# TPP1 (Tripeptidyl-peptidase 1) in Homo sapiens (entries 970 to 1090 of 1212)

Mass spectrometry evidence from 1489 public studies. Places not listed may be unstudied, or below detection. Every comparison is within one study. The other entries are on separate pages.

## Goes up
- 14 days on 3D PDMS scaffolds vs day 0 — CD34-positive hematopoietic stem cells from mobilized peripheral blood of healthy donors, expanded in vitro — 2.1x (n=4)
- day 12 of hepatogenic differentiation vs day 0 undifferentiated — human induced pluripotent stem cells undergoing hepatogenic differentiation — 10x (n=4)
- day 20 of HC3X differentiation vs day 0 undifferentiated — human induced pluripotent stem cells undergoing hepatogenic differentiation — 24x (n=4)
- sodium butyrate (0.5 mM, 5 days) vs undifferentiated — human HL-60 clone 15 cells — 1.7x (n=4)
- sodium butyrate plus IL-5 (5 days) vs undifferentiated — human HL-60 clone 15 cells — 1.6x (n=4)
- PHD2 and GSTP1 double knockout vs control — human HT29 colorectal cancer cells — 2.6x (n=3)
- ionizing radiation-induced senescence vs proliferating cells — human hTERT RPE-1 retinal pigment epithelial cells — 3.1x (n=4)
- replicative senescent vs proliferative — NP-40-insoluble fraction of human IMR90 lung fibroblasts — 2.1x (n=4)
- replicative senescent vs proliferative, both ATP-supplemented — NP-40-insoluble fraction of human IMR90 lung fibroblasts — 2.1x (n=4)
- Inflachromene (5 days) vs untreated — proliferative early-passage human IMR90 lung fibroblasts — 1.8x (n=3)
- serum starvation (0.01% FBS, 1 day) vs complete medium — proliferative early-passage human IMR90 lung fibroblasts — 1.8x (n=3)
- induced hepatocytes vs iPSCs, both control — induced hepatocytes differentiated from human iPSCs in culture vs human induced pluripotent stem cells — 5.6x (n=5)
- Ngn2-induced neurons (18 days) vs hiPSCs — human hiPSC-derived Ngn2-induced neurons vs human hiPSCs — 8.1x (n=2)
- day 2 vs day 0 of neuronal differentiation — H9 human embryonic stem cells differentiating into induced neurons by NGN2 induction — 1.3x (n=2)
- day 4 vs day 0 of neuronal differentiation — H9 human embryonic stem cells differentiating into induced neurons by NGN2 induction — 1.5x (n=2)
- day 6 vs day 0 of neuronal differentiation — H9 human embryonic stem cells differentiating into induced neurons by NGN2 induction — 1.4x (n=2)
- day 8 vs day 0 of neuronal differentiation — H9 human embryonic stem cells differentiating into induced neurons by NGN2 induction — 1.5x (n=2); this study has 2 more such comparisons
- 9 days of differentiation vs undifferentiated iPSCs — human iPSC-derived NGN2-induced glial-free excitatory neurons (igNeurons) differentiated from iPSCs — 2x (n=3)
- day 7 of neuronal induction vs undifferentiated iPSCs — human iPSC-derived cells carrying doxycycline-inducible NGN2, cultured feeder-free — 2.5x (n=3)
- day 14 of neuronal induction vs undifferentiated iPSCs — human iPSC-derived cells carrying doxycycline-inducible NGN2, cultured feeder-free — 1.9x (n=3)
- aneurysm tissue without thrombus vs control aorta — infrarenal abdominal aorta tissue from human adults — 1.6x (n=5)
- day 17 of differentiation vs day 0 — human induced pluripotent stem cells differentiated into keratinocytes in culture — 2.7x (n=5)
- day 3 of neuronal differentiation vs undifferentiated iPSCs — human KOLF2.1J iPSCs differentiated into neurons in culture — 1.9x (n=5)
- day 7 of neuronal differentiation vs undifferentiated iPSCs — human KOLF2.1J iPSCs differentiated into neurons in culture — 2.4x (n=5)
- day 10 of neuronal differentiation vs undifferentiated iPSCs — human KOLF2.1J iPSCs differentiated into neurons in culture — 2.5x (n=5)
- day 14 of neuronal differentiation vs undifferentiated iPSCs — human KOLF2.1J iPSCs differentiated into neurons in culture — 2x (n=5)
- day 21 of neuronal differentiation vs undifferentiated iPSCs — human KOLF2.1J iPSCs differentiated into neurons in culture — 1.9x (n=5)
- day 7 of differentiation vs day 0 iPSCs — human Ff-I01 iPSCs differentiated into hepatocyte-like cells in 2D culture — 1.6x (n=3)
- day 9 of differentiation vs day 0 iPSCs — human Ff-I01 iPSCs differentiated into hepatocyte-like cells in 2D culture — 2.7x (n=3)
- day 11 of differentiation vs day 0 iPSCs — human Ff-I01 iPSCs differentiated into hepatocyte-like cells in 2D culture — 4.2x (n=3)
- day 13 of differentiation vs day 0 iPSCs — human Ff-I01 iPSCs differentiated into hepatocyte-like cells in 2D culture — 9x (n=3); this study has 2 more such comparisons
- PMA vs untreated, in SNORD127-inactivated cells — human K562 cells with SNORD127 gene inactivated — 3.2x (n=3)
- PMA vs untreated, in SNORD98-inactivated cells — human K562 cells with SNORD98 gene inactivated — 2.8x (n=4)
- PMA vs untreated, in SNORD91A-inactivated cells — human K562 cells with SNORD91A gene inactivated — 3.6x (n=4)
- imatinib-resistant K562IR vs imatinib-sensitive K562 — exosomes from human K562 chronic myeloid leukemia cells — quantified only in resistant (n=5)
- MYLIP knockdown vs non-targeting control — lysosomes isolated by Lyso-IP from human K562 CRISPRi cells (total lysosomal extract) — 1.5x (n=3)
- differentiation day 1 (24 h) vs proliferating myoblasts (day -1) — immortalized human KM155C25 skeletal muscle satellite cells — 1.7x (n=3)
- differentiation day 2 (48 h) vs proliferating myoblasts (day -1) — immortalized human KM155C25 skeletal muscle satellite cells — 2.2x (n=3)
- differentiation day 3 (72 h) vs proliferating myoblasts (day -1) — immortalized human KM155C25 skeletal muscle satellite cells — 2x (n=3)
- differentiation day 4 (96 h) vs proliferating myoblasts (day -1) — immortalized human KM155C25 skeletal muscle satellite cells — 2.1x (n=3)
- hepatocellular carcinoma vs intrahepatic cholangiocarcinoma on normal liver — fresh-frozen tumour tissue from patients with liver or bile duct cancers — 2.5x (n=6)
- severe alcohol-related hepatitis vs healthy liver — RIPA-soluble protein fraction of human liver tissue — 2.3x (n=11)
- severe alcohol-related hepatitis vs alcohol-related cirrhosis — RIPA-soluble protein fraction of human liver tissue — 2.5x (n=12)
- severe alcohol-related hepatitis vs healthy liver — RIPA-insoluble protein fraction of human liver tissue — 2.1x (n=11)
- severe alcohol-related hepatitis vs alcohol-related cirrhosis — RIPA-insoluble protein fraction of human liver tissue — 2.1x (n=11)
- LNCaP prostate cancer cells vs benign RWPE-1 cells, both in MEM — human LNCaP prostate cancer cells vs human RWPE-1 benign prostate epithelial cells — 4.3x (n=3)
- 10 nM R1881 vs ethanol vehicle — human LNCaP cells grown in charcoal-stripped serum medium — 1.9x (n=3)
- FGF2 (24 h) vs control — human MCF-7 breast cancer cells — 1.5x (n=3)
- STARD7 shRNA knockdown vs control shRNA — human MCF7 breast cancer cells — 1.5x (n=3)
- palbociclib (7 days) vs DMSO, serum-free medium for the last 24 h — human MDA-MB-231 breast cancer cells — 1.4x (n=3)
- formalin-fixed paraffin-embedded vs fresh frozen preservation — WHO grade I meningioma tumour tissue from patients — 1.5x (n=8)
- SORT1 overexpression vs empty vector — albumin-depleted conditioned medium from human MHCC97L hepatocellular carcinoma cells — 1.5x (n=3)
- doxycycline-induced EWSR1-FLI1 knockdown vs untreated — human MHH-ES-1 Ewing sarcoma cells with doxycycline-inducible EWSR1-FLI1 shRNA — 2.2x (n=3)
- wild-type COX4I1 cDNA vs empty vector — mitochondria isolated from COX4I1-knockout human MOLM-13 leukemia cells — 1.8x (n=3)
- interleukin-4 (M2a polarisation) vs M-CSF-only control — surface proteins of human monocyte-derived macrophages differentiated in culture from CD14+ blood monocytes — 2.1x (n=2)
- doxycycline-induced CDS2 knockout vs DMSO vehicle — human MP41 uveal melanoma cells expressing Cas9 with a doxycycline-inducible CDS2 sgRNA — 1.5x (n=3)
- day 10 vs day 1 of differentiation, with IGF1 — primary human myotubes differentiated in culture from skeletal muscle myoblasts in serum-free medium — 1.6x (n=4)
- TGFb1 (20 ng/ml, 5 h) vs untreated, both with control siRNA — conditioned medium of immortalized Duchenne muscular dystrophy human myotubes — 1.9x (n=3)
- ALKAL2 with lorlatinib vs ALKAL2 alone, 24 h — human NB1 neuroblastoma cells — 1.5x (n=2)
- day 21 neural stem cells vs day 0 iPSCs — 3D neural stem cell spheroids derived from human SBAD2 iPSCs by neural induction vs human SBAD2 induced pluripotent stem cells — 2.1x (n=5)
- DOT1L inhibitor plus EZH2 inhibitor vs DMSO — human OCI-Ly8 diffuse large B cell lymphoma cells — 1.7x (n=4)
- radioresistant OE33R vs parental radiosensitive OE33P — human OE33 oesophageal adenocarcinoma cells — 1.8x (n=4)
- doxycycline-induced CDS2 knockout vs DMSO vehicle — human OMM2.5 uveal melanoma cells expressing Cas9 with a doxycycline-inducible CDS2 sgRNA — 1.9x (n=3)
- acinar cell carcinoma vs normal — formalin-fixed paraffin-embedded pancreas tissue from people — 2.1x (n=9)
- pancreatoblastoma vs normal — formalin-fixed paraffin-embedded pancreas tissue from people — 2.9x (n=9)
- pancreatic ductal adenocarcinoma vs normal — formalin-fixed paraffin-embedded pancreas tissue from people — 2.4x (n=9)
- 500 nM brequinar (7 days) vs DMSO — human PaTu-8902 pancreatic cancer cells — 2x (n=3)
- 5 uM brequinar (7 days) vs DMSO — human PaTu-8902 pancreatic cancer cells — 2.3x (n=3)
- 5 uM brequinar (24 h) vs DMSO — human PaTu-8988T pancreatic cancer cells — 1.5x (n=3)
- PC3 prostate cancer cells vs benign RWPE-1 cells, both in MEM — human PC3 prostate cancer cells vs human RWPE-1 benign prostate epithelial cells — 2.9x (n=3)
- compound T (48 h) vs DMSO — human PC3 cells — 1.5x (n=3)
- IL-1β priming vs unprimed — conditioned medium of placenta-derived mesenchymal stromal cells from human donors — 1.8x (n=3)
- doxycycline-induced EWSR1-FLI1 knockdown vs untreated — human POE Ewing sarcoma cells with doxycycline-inducible EWSR1-FLI1 shRNA — 1.6x (n=3)
- STAU1 knockdown vs control — human RD embryonal rhabdomyosarcoma cells — 1.6x (n=3)
- day 3 vs day 0 of neuronal induction, 2D culture — human ReNcell neural stem cells differentiated into neurons — 2.7x (n=2)
- day 8 vs day 0 of neuronal induction, 2D culture — human ReNcell neural stem cells differentiated into neurons — 4.2x (n=2)
- day 18 vs day 0 of neuronal induction, 2D culture — human ReNcell neural stem cells differentiated into neurons — 4.9x (n=2)
- day 3 vs day 0 of neuronal induction, 3D culture — human ReNcell neural stem cells differentiated into neurons — 2.8x (n=2); this study has 2 more such comparisons
- palbociclib 6 days vs 2 days — human RPE1 cells arrested in G1 with palbociclib — 1.3x (n=3)
- FLCN knockout vs FLCN wild-type — human RPTEC/TERT1 renal proximal tubular epithelial cells — 2.8x (n=3)
- formic acid vs water resuspension of the pellet — proteinase K-resistant amyloid-enriched pellet from human RT4 bladder cancer cells — 16x (n=3)
- 10 µM TBBPA vs DMSO (8 days) — in vitro differentiated human SGBS adipocytes — 1.6x (n=4)
- differentiated vs undifferentiated, wild type — human SH-SY5Y neuroblastoma cells — 1.7x (n=3)
- retinoic acid in 10% FBS for 6 days vs undifferentiated — human SH-SY5Y neuroblastoma cells — 2.5x (n=3)
- retinoic acid then retinoic acid plus TPA in 10% FBS for 6 days vs undifferentiated — human SH-SY5Y neuroblastoma cells — 2.4x (n=3)
- retinoic acid then retinoic acid plus TPA in 3% FBS for 6 days vs undifferentiated — human SH-SY5Y neuroblastoma cells — 2.3x (n=3)
- differentiation for 10 days vs undifferentiated, wild type — human SH-SY5Y neuroblastoma cells — 2.1x (n=3)
- doxycycline-induced EWSR1-FLI1 knockdown vs untreated — human SK-ES-1 Ewing sarcoma cells with doxycycline-inducible EWSR1-FLI1 shRNA — 1.6x (n=3)
- abrocitinib 4 weeks vs before treatment, lesional skin — skin tape strips from adults with moderate-to-severe atopic dermatitis, abrocitinib arm — 3.1x (n=11)
- primary ciliary dyskinesia vs cystic fibrosis before therapy — sputum of adults and adolescents — 2x (n=29)
- 8 days vs 0 min of differentiation — human pluripotent stem cells differentiating into cerebral organoids — 1.4x (n=4)
- acidic pH 6.4 vs pH 7.4, both in hypoxia — human SW1222 colorectal cancer cells — 1.5x (n=3)
- miR-497-5p mimic vs negative control mimic — human SW480 colorectal cancer cells — 1.5x (n=3)
- GPX1 shRNA knockdown vs non-targeting control shRNA — human T-5H-FC#1 myxoid liposarcoma model cells transduced with lentiviral shRNA, grown as adherent monolayer cultures — 1.8x (n=3)
- PMA-differentiated M0 macrophages vs undifferentiated THP-1 monocytes — PMA-differentiated human THP-1 macrophages vs human THP-1 cells — 3x (n=3)
- 10 µM L41 (72 h) vs untreated — human U251 glioblastoma cells — 1.6x (n=3)
- temozolomide for 6 days vs untreated — human U251 glioblastoma cells under continuous temozolomide treatment — 2.2x (n=5)
- temozolomide for 10 days vs untreated — human U251 glioblastoma cells under continuous temozolomide treatment — 1.7x (n=5)
- TBXT-inhibiting DARPin D4 vs control DARPin E3_5, both with non-targeting sgRNA — human UM-Chor1 chordoma cells expressing Cas9 — 1.7x (n=3)
- TBXT-inhibiting DARPin D4 vs control DARPin E3_5, both with IGFBP3 knockout — human UM-Chor1 chordoma cells expressing Cas9 — 1.5x (n=3)
- CKD stage 3 vs healthy controls — urine of adult people — 1.9x (n=6)
- recipients 1 year after transplantation vs donors before transplantation — urine of people in living kidney transplantation — 3.1x (n=4)
- TA shRNA knockdown vs no knockdown, both with doxycycline for 9 days — human WaGa Merkel cell carcinoma cells — 2.5x (n=3)
- TA shRNA knockdown vs wild type (10 days) — human WaGa Merkel cell carcinoma cells — 1.8x (n=3)
- GRASP55 knockout vs wild type — secreted proteins in culture medium of human WI-26 fibroblasts — 2.7x (n=4)
- aging vs control — human WI-38 fibroblast cells — 2.2x

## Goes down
- CR-1-31-B (10 nM, 36 h) vs DMSO — BRAF-inhibitor-resistant human A375R melanoma cells selected with PLX4032 — 1.6x (n=4)
- NS1 G184R vs NS1 G184 virus (dsRNA-binding mutant, F103/M106 background) — human A549 cells — 1.6x (n=6)
- SARS-CoV-2 infection (24 h) vs mock — human A549-ACE2 cells — 1.6x (n=4)
- TGS1 knockdown vs control shRNA — human acute myeloid leukaemia cells — 1.6x (n=3)
- EBV infection (2 days) vs uninfected — primary B cells isolated from human peripheral blood and cultured — 2.1x (n=3)
- EBV infection (4 days) vs uninfected — primary B cells isolated from human peripheral blood and cultured — 3.9x (n=3)
- EBV infection (7 days) vs uninfected — primary B cells isolated from human peripheral blood and cultured — 3.8x (n=3)
- EBV infection (14 days) vs uninfected — primary B cells isolated from human peripheral blood and cultured — 3.2x (n=3)
- EBV infection (28 days) vs uninfected — primary B cells isolated from human peripheral blood and cultured — 3.4x (n=3)
- 7 days storage vs immediate processing, citrate tube — large extracellular vesicles isolated from blood plasma of healthy adults — 3.7x (n=3)
- 50 µM morphine (24 h) vs untreated — primary human brain microvascular endothelial cells grown in culture — 1.5x (n=3)
- 50 µM morphine (24 h) vs untreated — extracellular vesicles released by primary human brain microvascular endothelial cells grown in culture — 1.6x (n=3)
- BT-549 triple-negative breast cancer cells vs non-tumorigenic MCF-10A cells — human BT-549 breast cancer cells vs human MCF-10A breast epithelial cells — 13x (n=9)
- RS-35d (20 µM, 24 h) vs DMSO vehicle — human BxPC-3 pancreatic ductal adenocarcinoma cells — 2.1x (n=3)
- 3D culture vs 2D culture — human C3A hepatocellular carcinoma cells — 1.8x (n=3)